# RHTO_03042 – Eukaryotic translation initiation factor 3 subunit 1, Rhodotorula toruloides

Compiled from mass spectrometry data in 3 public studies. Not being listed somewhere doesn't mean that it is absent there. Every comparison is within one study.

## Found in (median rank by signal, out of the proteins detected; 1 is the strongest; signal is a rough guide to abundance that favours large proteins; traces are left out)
• cultured cells | rank 820 of 2800 (3 studies, 580 to 1600)

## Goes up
• Rhodotorula toruloides CBS 14 cells grown in batch bioreactor cultures under nitrogen limitation; xylose vs glucose as sole carbon source: 1.6x (n=3)

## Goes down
• Rhodotorula toruloides CCT 7815 cells grown in batch bioreactors in chemically defined mineral medium; xylose vs glucose as carbon source, exponential phase: 11x (n=2)